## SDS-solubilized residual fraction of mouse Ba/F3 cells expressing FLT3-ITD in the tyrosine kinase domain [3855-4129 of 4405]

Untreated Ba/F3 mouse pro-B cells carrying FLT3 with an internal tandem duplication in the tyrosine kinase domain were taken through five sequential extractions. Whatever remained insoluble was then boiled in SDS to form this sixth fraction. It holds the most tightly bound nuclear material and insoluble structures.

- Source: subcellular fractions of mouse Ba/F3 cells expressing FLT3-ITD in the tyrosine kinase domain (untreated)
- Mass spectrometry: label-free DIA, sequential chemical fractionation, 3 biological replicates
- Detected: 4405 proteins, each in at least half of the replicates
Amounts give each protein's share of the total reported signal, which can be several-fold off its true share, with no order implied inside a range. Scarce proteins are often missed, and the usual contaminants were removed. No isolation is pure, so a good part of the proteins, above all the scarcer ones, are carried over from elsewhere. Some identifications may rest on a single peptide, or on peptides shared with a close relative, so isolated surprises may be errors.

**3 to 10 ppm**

| gene | protein id | protein name | known location |
| --- | --- | --- | --- |
| 2410004B18Rik | 2410004B18Rik |  |  |
| Abcb8 | Q9CXJ4 | Mitochondrial potassium channel ATP-binding subunit | mitochondrion |
| Abhd16a | Q9Z1Q2 | Phosphatidylserine lipase ABHD16A | membrane |
| Acad10 | Q8K370 | Acyl-CoA dehydrogenase family member 10 |  |
| Adck1 | Q9D0L4 | AarF domain-containing protein kinase 1 | mitochondrion |
| Adprhl2 | Adprhl2 |  |  |
| Aldh4a1 | Q8CHT0 | Delta-1-pyrroline-5-carboxylate dehydrogenase, mitochondrial | mitochondrion |
| Alg10b | Q3UGP8 | Dol-P-Glc:Glc(2)Man(9)GlcNAc(2)-PP-Dol alpha-1,2-glucosyltransferase | endoplasmic reticulum |
| Alg6 | Q3TAE8 | Dolichyl pyrophosphate Man9GlcNAc2 alpha-1,3-glucosyltransferase | endoplasmic reticulum |
| Arel1 | Q8CHG5 | Apoptosis-resistant E3 ubiquitin protein ligase 1 |  |
| Arhgap19 | Q8BRH3 | Rho GTPase-activating protein 19 |  |
| Arih2 | Q9Z1K6 | E3 ubiquitin-protein ligase ARIH2 | nucleus and cytoplasm |
| Arl8a | Q8VEH3 | ADP-ribosylation factor-like protein 8A | late endosome membrane and lysosome |
| Arrdc1 | Q99KN1 | Arrestin domain-containing protein 1 | cell membrane |
| Atg7 | Q9D906 | Ubiquitin-like modifier-activating enzyme ATG7 | cytoplasm and preautophagosomal structure |
| Atl2 | Q6PA06 | Atlastin-2 | endoplasmic reticulum |
| Atp1a3 | Q6PIC6 | Sodium/potassium-transporting ATPase subunit alpha-3 | cell membrane |
| Atp6v0a1 | Q9Z1G4 | V-type proton ATPase 116 kDa subunit a 1 | cytoplasmic vesicle and clathrin-coated vesicle membrane |
| Atpaf2 | Q91YY4 | ATP synthase mitochondrial F1 complex assembly factor 2 | mitochondrion |
| B4galt7 | Q8R087 | Beta-1,4-galactosyltransferase 7 | Golgi |
| B4gat1 | Q8BWP8 | Beta-1,4-glucuronyltransferase 1 | Golgi |
| Bag1 | Q60739 | BAG family molecular chaperone regulator 1 | nucleus and cytoplasm |
| Bcl2l1 | Q64373 | Bcl-2-like protein 1 | mitochondrion and nucleus |
| Bcl2l11 | O54918 | Bcl-2-like protein 11 | membrane and mitochondrion |
| Bicral | Q8CHH5 | BRD4-interacting chromatin-remodeling complex-associated protein-like |  |
| Blvra | Q9CY64 | Biliverdin reductase A | cytoplasm and cytosol |
| Brpf3 | B2KF05 | Bromodomain and PHD finger-containing protein 3 | nucleus |
| C2cd2l | Q80X80 | Phospholipid transfer protein C2CD2L | endoplasmic reticulum and cell membrane |
| Calcoco1 | Q8CGU1 | Calcium-binding and coiled-coil domain-containing protein 1 | cytoplasm and nucleus |
| Ccdc51 | Q3URS9 | Mitochondrial potassium channel | mitochondrion |
| Ccnc | Q62447 | Cyclin-C | nucleus |
| Ccnq | Q8QZR8 | Cyclin-Q |  |
| Cdkn1b | P46414 | Cyclin-dependent kinase inhibitor 1B | nucleus and cytoplasm |
| Cdpf1 | Q8R3A2 | Cysteine-rich DPF motif domain-containing protein 1 |  |
| Cdyl | Q9WTK2 | Chromodomain Y-like protein | nucleus and chromosome |
| Celsr3 | Q91ZI0 | Cadherin EGF LAG seven-pass G-type receptor 3 | cell membrane |
| Cenpl | Q3U3S3 | Centromere protein L | nucleus and chromosome |
| Cenpn | Q9CZW2 | Centromere protein N | nucleus and chromosome |
| Chd9 | Q8BYH8 | Chromodomain-helicase-DNA-binding protein 9 | cytoplasm and nucleus |
| Clasrp | Q8CFC7 | CLK4-associating serine/arginine rich protein | nucleus and nucleoplasm |
| Clk1 | P22518 | Dual specificity protein kinase CLK1 | nucleus |
| Clk2 | O35491 | Dual specificity protein kinase CLK2 | nucleus |
| Cln6 | Cln6 |  |  |
| Col6a3 | Col6a3 |  |  |
| Commd1 | Q8K4M5 | COMM domain-containing protein 1 | nucleus and cytoplasm |
| Commd10 | Q8JZY2 | COMM domain-containing protein 10 | cytoplasm and nucleus |
| Commd8 | Q9CZG3 | COMM domain-containing protein 8 | cytoplasm and nucleus |
| Commd9 | Q8K2Q0 | COMM domain-containing protein 9 | nucleus and cytoplasmic vesicle |
| Coq5 | Q9CXI0 | 2-methoxy-6-polyprenyl-1,4-benzoquinol methylase, mitochondrial | mitochondrion |
| Coq8a | Q60936 | Atypical kinase COQ8A, mitochondrial | mitochondrion |
| Coq9 | Q8K1Z0 | Ubiquinone biosynthesis protein COQ9, mitochondrial | mitochondrion |
| Cox17 | P56394 | Cytochrome c oxidase copper chaperone | mitochondrion and cytoplasm |
| Cox18 | Q8VC74 | Cytochrome c oxidase assembly protein COX18, mitochondrial | mitochondrion |
| Cpne1 | Q8C166 | Copine-1 | nucleus and cytoplasm |
| Cr1l | Q64735 | Complement component receptor 1-like protein | membrane |
| Cramp1 | Q6PG95 | Protein cramped-like | nucleus |
| Csf2rb2 | P26954 | Interleukin-3 receptor class 2 subunit beta | membrane |
| D8Ertd738e | Q8R1F0 | Leydig cell tumor 10 kDa protein homolog |  |
| D930020B18Rik | D930020B18Rik | RIKEN cDNA D930020B18 gene |  |
| Dag1 | Q62165 | Dystroglycan 1 | secreted and extracellular space |
| Ddx28 | Q9CWT6 | Probable ATP-dependent RNA helicase DDX28 | nucleus and mitochondrion |
| Deaf1 | Q9Z1T5 | Deformed epidermal autoregulatory factor 1 homolog | nucleus and cytoplasm |
| Dglucy | Q8BH86 | D-glutamate cyclase, mitochondrial | mitochondrion |
| Dtx3l | Q3UIR3 | E3 ubiquitin-protein ligase DTX3L | cytoplasm and nucleus |
| Dync1li2 | Q6PDL0 | Cytoplasmic dynein 1 light intermediate chain 2 | cytoplasm and cytoskeleton |
| Elp2 | Q91WG4 | Elongator complex protein 2 | cytoplasm and nucleus |
| Emilin1 | Q99K41 | EMILIN-1 | secreted and extracellular space |
| Enpp4 | Q8BTJ4 | Bis(5'-adenosyl)-triphosphatase enpp4 | cell membrane |
| Entpd6 | Q3U0P5 | Ectonucleoside triphosphate diphosphohydrolase 6 | Golgi and secreted |
| Epc2 | Q8C0I4 | Enhancer of polycomb homolog 2 | nucleus |
| Esco1 | Q69Z69 | N-acetyltransferase ESCO1 | nucleus and chromosome |
| Evpl | Q9D952 | Envoplakin | cell junction and desmosome |
| Fibp | Q9JI19 | Acidic fibroblast growth factor intracellular-binding protein | nucleus and endomembrane system |
| Fignl1 | Q8BPY9 | Fidgetin-like protein 1 | nucleus and cytoplasm |
| Fosl1 | P48755 | Fos-related antigen 1 | nucleus |
| Fra10ac1 | Q8BP78 | Protein FRA10AC1 homolog | nucleus |
| Fxyd5 | P97808 | FXYD domain-containing ion transport regulator 5 | cell membrane and basolateral cell membrane |
| Gabarapl2 | P60521 | Gamma-aminobutyric acid receptor-associated protein-like 2 | cytoplasmic vesicle and autophagosome |
| Gabpb1 | Q00420 | GA-binding protein subunit beta-1 | nucleus |
| Gba2 | Q69ZF3 | Non-lysosomal glucosylceramidase | endoplasmic reticulum and Golgi |
| Gda | Q9R111 | Guanine deaminase |  |
| Gemin4 | Gemin4 |  |  |
| Gid8 | Q9D7M1 | Glucose-induced degradation protein 8 homolog | cytoplasm and nucleus |
| Gins3 | Q9CY94 | DNA replication complex GINS protein PSF3 | nucleus and chromosome |
| Gins4 | Q99LZ3 | DNA replication complex GINS protein SLD5 | nucleus and chromosome |
| Glb1l | Q8VC60 | Beta-galactosidase-1-like protein | secreted |
| Glce | Q9EPS3 | D-glucuronyl C5-epimerase | Golgi |
| Gmcl1 | Q920G9 | Germ cell-less protein-like 1 | nucleus |
| Gna13 | P27601 | Guanine nucleotide-binding protein subunit alpha-13 | membrane and melanosome |
| Gns | Q8BFR4 | N-acetylglucosamine-6-sulfatase | lysosome |
| Golga7 | Q91W53 | Golgin subfamily A member 7 | Golgi |
| Golim4 | Q8BXA1 | Golgi integral membrane protein 4 | Golgi and endosome membrane |
| Hagh | Q99KB8 | Hydroxyacylglutathione hydrolase, mitochondrial | mitochondrion and cytoplasm |
| Hars2 | Q99KK9 | Histidine--tRNA ligase, mitochondrial | mitochondrion |
| Haus6 | Haus6 |  |  |
| Helz | Q6DFV5 | Probable helicase with zinc finger domain | nucleus |
| Iba57 | Q8CAK1 | Iron-sulfur cluster assembly factor IBA57, mitochondrial | mitochondrion |
| Ice2 | Q3UZ18 | Little elongation complex subunit 2 | nucleus |
| Icmt | Q9EQK7 | Protein-S-isoprenylcysteine O-methyltransferase | endoplasmic reticulum |
| Idua | P48441 | Alpha-L-iduronidase | lysosome |
| Ikzf5 | Q8BU00 | Zinc finger protein Pegasus | nucleus |
| Inafm2 | Inafm2 |  |  |
| Ing2 | Q9ESK4 | Inhibitor of growth protein 2 | nucleus |
| Irf2bpl | Q8K3X4 | Probable E3 ubiquitin-protein ligase IRF2BPL | nucleus |
| Irf3 | P70671 | Interferon regulatory factor 3 | cytoplasm and nucleus |
| Irgm1 | Q60766 | Immunity-related GTPase family M protein 1 | Golgi and cell membrane |
| Jmy | Q9QXM1 | Junction-mediating and -regulatory protein | nucleus and cytoplasmic vesicle |
| Kansl3 | A2RSY1 | KAT8 regulatory NSL complex subunit 3 | nucleus and mitochondrion |
| Keap1 | Q9Z2X8 | Kelch-like ECH-associated protein 1 | cytoplasm and nucleus |
| Kif16b | B1AVY7 | Kinesin-like protein KIF16B | cytoplasm and cytoskeleton |
| Ksr1 | Q61097 | Kinase suppressor of Ras 1 | cytoplasm and membrane |
| Lancl1 | O89112 | Glutathione S-transferase LANCL1 | cytoplasm and cell membrane |
| Ldb1 | P70662 | LIM domain-binding protein 1 | nucleus |
| Ldlrap1 | Q8C142 | Low density lipoprotein receptor adapter protein 1 | cytoplasm |
| Lrif1 | Q8CDD9 | Ligand-dependent nuclear receptor-interacting factor 1 | chromosome and nucleus |
| Lrp12 | Q8BUJ9 | Low-density lipoprotein receptor-related protein 12 | membrane and coated pit |
| Lsm11 | Q8BUV6 | U7 snRNA-associated Sm-like protein LSm11 | nucleus |
| Mbnl1 | Q9JKP5 | Muscleblind-like protein 1 | nucleus and cytoplasm |
| Mboat1 | Q8BH98 | Membrane-bound glycerophospholipid O-acyltransferase 1 | endoplasmic reticulum |
| Mcph1 | Q7TT79 | Microcephalin | cytoplasm and cytoskeleton |
| Med12 | A2AGH6 | Mediator of RNA polymerase II transcription subunit 12 | nucleus |
| Med29 | Q9DB91 | Mediator of RNA polymerase II transcription subunit 29 | nucleus |
| Med31 | Q9CXU1 | Mediator of RNA polymerase II transcription subunit 31 | nucleus |
| Med9 | Q8VCS6 | Mediator of RNA polymerase II transcription subunit 9 | nucleus |
| Mfge8 | P21956 | Lactadherin | membrane and secreted |
| Mkrn2 | Q9ERV1 | E3 ubiquitin-protein ligase makorin-2 | cytoplasm and nucleus |
| Mllt6 | Mllt6 |  |  |
| Mlycd | Q99J39 | Malonyl-CoA decarboxylase, mitochondrial | cytoplasm and mitochondrion |
| Mrfap1 | Q9CQL7 | MORF4 family-associated protein 1 | nucleus and cytoplasm |
| Mrps11 | Q9DCA2 | Small ribosomal subunit protein uS11m | mitochondrion |
| Mtfr1 | Q99MB2 | Mitochondrial fission regulator 1 | mitochondrion |
| Mto1 | Q923Z3 | 5-taurinomethyluridine-[tRNA] synthase subunit MTO1, mitochondrial | mitochondrion |
| Mtrf1l | Q8BJU9 | Peptide chain release factor 1-like, mitochondrial | mitochondrion |
| Mul1 | Q8VCM5 | Mitochondrial ubiquitin ligase activator of NFKB 1 | mitochondrion and peroxisome |
| Nadk2 | Q8C5H8 | NAD kinase 2, mitochondrial | mitochondrion |
| Naif1 | Q6PFD7 | Nuclear apoptosis-inducing factor 1 | nucleus |
| Nmi | O35309 | N-myc-interactor | cytoplasm and nucleus |
| Notch2 | O35516 | Neurogenic locus notch homolog protein 2 | cell membrane and nucleus |
| Nr3c1 | P06537 | Glucocorticoid receptor | cytoplasm and nucleus |
| Oxsm | Q9D404 | 3-oxoacyl-[acyl-carrier-protein] synthase, mitochondrial | mitochondrion |
| Parp16 | Q7TMM8 | Protein mono-ADP-ribosyltransferase PARP16 | endoplasmic reticulum |
| Pbp2 | Q8VIN1 | Phosphatidylethanolamine-binding protein 2 | cytoplasm |
| Pbx3 | O35317 | Pre-B-cell leukemia transcription factor 3 | nucleus |
| Pccb | Q99MN9 | Propionyl-CoA carboxylase beta chain, mitochondrial | mitochondrion |
| Pcgf1 | Q8R023 | Polycomb group RING finger protein 1 | nucleus |
| Pcgf5 | Q3UK78 | Polycomb group RING finger protein 5 | nucleus and nucleoplasm |
| Pdcd7 | Q9WTY1 | Programmed cell death protein 7 | nucleus |
| Pdhx | Q8BKZ9 | Pyruvate dehydrogenase protein X component, mitochondrial | mitochondrion |
| Pdk4 | O70571 | [Pyruvate dehydrogenase (acetyl-transferring)] kinase isozyme 4, mitochondrial | mitochondrion |
| Pdzd11 | Q9CZG9 | PDZ domain-containing protein 11 | cytoplasm and cell junction |
| Pex3 | Q9QXY9 | Peroxisomal biogenesis factor 3 | peroxisome |
| Pgs1 | Q8BHF7 | CDP-diacylglycerol--glycerol-3-phosphate 3-phosphatidyltransferase, mitochondrial | mitochondrion |
| Phax | Q9JJT9 | Phosphorylated adapter RNA export protein | nucleus and nucleoplasm |
| Phf12 | Q5SPL2 | PHD finger protein 12 | nucleus |
| Pias1 | O88907 | E3 SUMO-protein ligase PIAS1 | nucleus and pml body |
| Pign | Q9R1S3 | GPI ethanolamine phosphate transferase 1 | endoplasmic reticulum |
| Pla2g16 | Pla2g16 |  |  |
| Plcg2 | Q8CIH5 | 1-phosphatidylinositol 4,5-bisphosphate phosphodiesterase gamma-2 | membrane raft |
| Plekhm1 | Q7TSI1 | Pleckstrin homology domain-containing family M member 1 | autolysosome membrane and endosome membrane |
| Pnpla6 | Q3TRM4 | Patatin-like phospholipase domain-containing protein 6 | endoplasmic reticulum |
| Pnpla8 | Q8K1N1 | Calcium-independent phospholipase A2-gamma | endoplasmic reticulum and mitochondrion |
| Poc1a | Q8JZX3 | POC1 centriolar protein homolog A | cytoplasm and cytoskeleton |
| Polg2 | Q9QZM2 | DNA polymerase subunit gamma-2 | mitochondrion |
| Polr2k | Q63871 | DNA-directed RNA polymerases I, II, and III subunit RPABC4 | nucleus and nucleolus |
| Polr3a | Polr3a |  |  |
| Polrmt | Q8BKF1 | DNA-directed RNA polymerase, mitochondrial | mitochondrion |
| Ppme1 | Q8BVQ5 | Protein phosphatase methylesterase 1 |  |
| Ppox | P51175 | Protoporphyrinogen oxidase | mitochondrion |
| Ppp2r3c | Q9JK24 | Serine/threonine-protein phosphatase 2A regulatory subunit B'' subunit gamma | nucleus and cytoplasm |
| Ppp2r5c | Q60996 | Serine/threonine-protein phosphatase 2A 56 kDa regulatory subunit gamma isoform | nucleus and chromosome |
| Ppp4r3b | Q922R5 | Serine/threonine-protein phosphatase 4 regulatory subunit 3B | cytoplasm and cytoskeleton |
| Ppt1 | O88531 | Palmitoyl-protein thioesterase 1 | lysosome and secreted |
| Prg2 | Q61878 | Bone marrow proteoglycan | secreted |
| Prl7c1 | Q9CRB5 | Prolactin-7C1 | secreted |
| Prr14 | Q7TPN9 | Proline-rich protein 14 | chromosome and nucleus |
| Psme2 | P97372 | Proteasome activator complex subunit 2 |  |
| Ptcd1 | Q8C2E4 | Pentatricopeptide repeat-containing protein 1, mitochondrial | mitochondrion |
| Ptdss1 | Q99LH2 | Phosphatidylserine synthase 1 | endoplasmic reticulum |
| Ptpra | P18052 | Receptor-type tyrosine-protein phosphatase alpha | cell membrane and cell junction |
| Pttg1ip | Q8R143 | Pituitary tumor-transforming gene 1 protein-interacting protein | cell membrane and cytoplasm |
| Pxmp4 | Q9JJW0 | Peroxisomal membrane protein 4 | peroxisome |
| Pycr1 | Q922W5 | Pyrroline-5-carboxylate reductase 1, mitochondrial | mitochondrion |
| Qsox2 | Q3TMX7 | Sulfhydryl oxidase 2 | membrane |
| Ranbp9 | P69566 | Ran-binding protein 9 | cytoplasm and cell membrane |
| Rce1 | P57791 | CAAX prenyl protease 2 | endoplasmic reticulum |
| Rcor3 | Q6PGA0 | REST corepressor 3 | nucleus |
| Rdh14 | Q9ERI6 | Retinol dehydrogenase 14 |  |
| Rere | Q80TZ9 | Arginine-glutamic acid dipeptide repeats protein | nucleus and pml body |
| Rgs18 | Q99PG4 | Regulator of G-protein signaling 18 | cytoplasm |
| Rin3 | P59729 | Ras and Rab interactor 3 | cytoplasm and cytoplasmic vesicle |
| Rint1 | Q8BZ36 | RAD50-interacting protein 1 | cytoplasm and endoplasmic reticulum |
| Ripk1 | Q60855 | Receptor-interacting serine/threonine-protein kinase 1 | cytoplasm and cell membrane |
| Rmi1 | Q9D4G9 | RecQ-mediated genome instability protein 1 | nucleus |
| Rpusd3 | Q14AI6 | Mitochondrial mRNA pseudouridine synthase Rpusd3 | mitochondrion |
| Rpusd4 | Q9CWX4 | Pseudouridylate synthase RPUSD4, mitochondrial | mitochondrion and nucleus |
| Rtn4ip1 | Q924D0 | NAD(P)H oxidoreductase RTN4IP1, mitochondrial | mitochondrion |
| Scamp3 | O35609 | Secretory carrier-associated membrane protein 3 | membrane |
| Scap | Q6GQT6 | Sterol regulatory element-binding protein cleavage-activating protein | endoplasmic reticulum and Golgi |
| Sel1l3 | Q80TS8 | Protein sel-1 homolog 3 | membrane |
| Setx | A2AKX3 | Probable helicase senataxin | nucleus and nucleoplasm |
| Slc18a2 | Q8BRU6 | Synaptic vesicular amine transporter | cytoplasmic vesicle and secretory vesicle |
| Slc30a6 | Q8BJM5 | Zinc transporter 6 | Golgi |
| Slc35b1 | P97858 | Solute carrier family 35 member B1 | endoplasmic reticulum |
| Slc38a2 | Q8CFE6 | Sodium-coupled neutral amino acid symporter 2 | cell membrane |
| Smg6 | P61406 | Telomerase-binding protein EST1A | nucleus and nucleolus |
| Smim12 | Q78RX3 | Small integral membrane protein 12 | membrane |
| Smim8 | Q9CQQ0 | Small integral membrane protein 8 | membrane |
| Snrnp48 | Q9D361 | U11/U12 small nuclear ribonucleoprotein 48 kDa protein | nucleus |
| Spc25 | Q3UA16 | Kinetochore protein Spc25 | nucleus and chromosome |
| Spice1 | Q8C804 | Spindle and centriole-associated protein 1 | cytoplasm and cytoskeleton |
| Srebf2 | Q3U1N2 | Sterol regulatory element-binding protein 2 | endoplasmic reticulum and Golgi |
| Sssca1 | Sssca1 |  |  |
| St8sia4 | Q64692 | CMP-N-acetylneuraminate-poly-alpha-2,8-sialyltransferase | Golgi and secreted |
| Stat3 | P42227 | Signal transducer and activator of transcription 3 | cytoplasm and nucleus |
| Stk19 | Stk19 |  |  |
| Stx17 | Q9D0I4 | Syntaxin-17 | endoplasmic reticulum and smooth endoplasmic reticulum membrane |
| Stxbp3 | Q60770 | Syntaxin-binding protein 3 | cytoplasm and cytosol |
| Sumf1 | Q8R0F3 | Formylglycine-generating enzyme | endoplasmic reticulum |
| Surf1 | P09925 | Surfeit locus protein 1 | mitochondrion |
| Surf2 | P09926 | Surfeit locus protein 2 |  |
| Suv39h2 | Q9EQQ0 | Histone-lysine N-methyltransferase SUV39H2 | nucleus and chromosome |
| Swi5 | Q8K3D3 | DNA repair protein SWI5 homolog | nucleus |
| Taf13 | P61216 | Transcription initiation factor TFIID subunit 13 | nucleus |
| Taf1b | P97358 | TATA box-binding protein-associated factor RNA polymerase I subunit B | nucleus and nucleolus |
| Taf1d | Q9D4V4 | TATA box-binding protein-associated factor RNA polymerase I subunit D | nucleus |
| Taok1 | Q5F2E8 | Serine/threonine-protein kinase TAO1 | cytoplasm |
| Tapbpl | Q8VD31 | Tapasin-related protein | cell membrane and endoplasmic reticulum |
| Tapt1 | Q4VBD2 | Transmembrane anterior posterior transformation protein 1 | cytoplasm and cytoskeleton |
| Tcf3 | P15806 | Transcription factor E2-alpha | nucleus |
| Tent4b | Q68ED3 | Terminal nucleotidyltransferase 4B | nucleus and nucleolus |
| Thbs1 | P35441 | Thrombospondin-1 | secreted and cell surface |
| Tigd2 | Q0VBL1 | Tigger transposable element-derived protein 2 | nucleus |
| Timm17a | Q9Z0V8 | Mitochondrial import inner membrane translocase subunit Tim17-A | mitochondrion |
| Tlk2 | O55047 | Serine/threonine-protein kinase tousled-like 2 | nucleus and nucleoplasm |
| Tm9sf1 | Q9DBU0 | Transmembrane 9 superfamily member 1 | lysosome and cytoplasmic vesicle |
| Tmed3 | Q78IS1 | Transmembrane emp24 domain-containing protein 3 | endoplasmic reticulum and Golgi |
| Tmem126b | Q9D1R1 | Complex I assembly factor TMEM126B, mitochondrial | mitochondrion |
| Tmem135 | Q9CYV5 | Transmembrane protein 135 | mitochondrion and peroxisome |
| Tmem19 | Q91W52 | Transmembrane protein 19 | membrane |
| Tmem223 | Q9CQE2 | Transmembrane protein 223 | mitochondrion |
| Tmem69 | Q3KQJ0 | Transmembrane protein 69 | membrane |
| Tmf1 | B9EKI3 | TATA element modulatory factor | cytoplasm and nucleus |
| Tmlhe | Q91ZE0 | Trimethyllysine dioxygenase, mitochondrial | mitochondrion |
| Tomt | A1Y9I9 | Transmembrane O-methyltransferase homolog | cytoplasm and endoplasmic reticulum |
| Top3a | O70157 | DNA topoisomerase 3-alpha | mitochondrion |
| Trim13 | Q9CYB0 | E3 ubiquitin-protein ligase TRIM13 | endoplasmic reticulum |
| Trim35 | Q8C006 | E3 ubiquitin-protein ligase TRIM35 | cytoplasm and nucleus |
| Trnt1 | Q8K1J6 | CCA tRNA nucleotidyltransferase 1, mitochondrial | mitochondrion and cytoplasm |
| Ttc28 | Q80XJ3 | Tetratricopeptide repeat protein 28 | cytoplasm and cytoskeleton |
| Twf1 | Q91YR1 | Twinfilin-1 | cytoplasm and cytoskeleton |
| Ube4a | E9Q735 | Ubiquitin conjugation factor E4 A | cytoplasm |
| Uqcc3 | Q8K2T4 | Ubiquinol-cytochrome-c reductase complex assembly factor 3 | mitochondrion |
| Vamp3 | P63024 | Vesicle-associated membrane protein 3 | early endosome membrane and recycling endosome membrane |
| Vkorc1l1 | Q6TEK5 | Vitamin K epoxide reductase complex subunit 1-like protein 1 | endoplasmic reticulum |
| Wars2 | Q9CYK1 | Tryptophan--tRNA ligase, mitochondrial | mitochondrion |
| Washc5 | Q8C2E7 | WASH complex subunit 5 | cytoplasm and cytosol |
| Wnk1 | P83741 | Serine/threonine-protein kinase WNK1 | cytoplasm and nucleus |
| Xxylt1 | Q3U4G3 | Xyloside xylosyltransferase 1 | endoplasmic reticulum |
| Zbtb1 | Q91VL9 | Zinc finger and BTB domain-containing protein 1 | nucleus and nucleoplasm |
| Zbtb21 | Zbtb21 |  |  |
| Zbtb44 | Q8R0A2 | Zinc finger and BTB domain-containing protein 44 | nucleus |
| Zc3hav1l | Q8BFR1 | Zinc finger CCCH-type antiviral protein 1-like |  |
| Zdhhc21 | Q9D270 | Palmitoyltransferase ZDHHC21 | Golgi and cell membrane |
| Zdhhc5 | Q8VDZ4 | Palmitoyltransferase ZDHHC5 | cell membrane |
| Zfp217 | Zfp217 |  |  |
| Zfp41 | Q02526 | Zinc finger protein 41 | nucleus |
| Zfp444 | Zfp444 |  |  |
| Zfp64 | Q99KE8 | Zinc finger protein 64 | nucleus |
| Zfp655 | Zfp655 |  |  |
| Zfp809 | G3X9G7 | Zinc finger protein 809 | nucleus |
| Zmat5 | Q9CQR5 | Zinc finger matrin-type protein 5 | nucleus |
| Znf318 | Q99PP2 | Zinc finger protein 318 | nucleus |
| Znf568 | E9PYI1 | Zinc finger protein 568 | nucleus |
| Znf771 | Q8BJ90 | Zinc finger protein 771 | nucleus |
| Zzz3 | Q6KAQ7 | ZZ-type zinc finger-containing protein 3 | nucleus |